== ATP-dependent RNA helicase (DDX1) in Felis catus ==

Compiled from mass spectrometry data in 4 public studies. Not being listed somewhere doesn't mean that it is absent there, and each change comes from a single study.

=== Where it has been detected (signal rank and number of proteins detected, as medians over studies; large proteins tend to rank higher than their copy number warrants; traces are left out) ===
renal cortex — no. 280 of 2600 (1 study)
renal medulla — no. 300 of 2400 (1 study)
brain — no. 330 of 1300 (1 study)
oocytes — no. 940 of 3200 (1 study)
skeletal muscle — no. 1300 of 2100 (1 study)